== Extracellular neighbours of TurboID-TIMP2 in concanavalin A-treated human HT1080 cells ==

TIMP2, a secreted inhibitor of matrix metalloproteinases, was fused at its N-terminus to the promiscuous biotin ligase TurboID. The fusion was expressed in HT1080 fibrosarcoma cells treated with concanavalin A, a lectin that promotes activation of pro-MMP2 in these cells. Proteins biotinylated outside the cell were captured with streptavidin. They were compared with captures from cells secreting TurboID alone.

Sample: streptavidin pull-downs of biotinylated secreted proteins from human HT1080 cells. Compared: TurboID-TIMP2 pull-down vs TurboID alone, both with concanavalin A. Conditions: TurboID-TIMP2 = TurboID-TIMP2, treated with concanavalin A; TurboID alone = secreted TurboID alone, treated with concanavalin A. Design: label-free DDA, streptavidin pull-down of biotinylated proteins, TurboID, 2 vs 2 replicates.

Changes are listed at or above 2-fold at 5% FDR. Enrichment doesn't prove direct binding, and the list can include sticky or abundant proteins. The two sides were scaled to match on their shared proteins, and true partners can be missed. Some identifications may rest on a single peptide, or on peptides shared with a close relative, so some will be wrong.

Of 467 proteins compared, 3 were enriched.

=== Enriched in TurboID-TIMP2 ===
Gene,Accession,Name,Factor,Replicates agreeing
CCN1,O00622,CCN family member 1,8.6-fold,2/2
SERPINE1,P05121,Plasminogen activator inhibitor 1,4.2-fold,2/2

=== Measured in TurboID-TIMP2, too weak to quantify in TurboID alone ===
Gene,Accession,Description,Replicates detected
TIMP2,P16035,Metalloproteinase inhibitor 2,2/2

Besides the bait, the enriched proteins include CCN1, a matricellular signalling protein, and plasminogen activator inhibitor 1 (SERPINE1). Both are secreted and associate with the extracellular matrix, which fits labeling near TIMP2 in the pericellular space.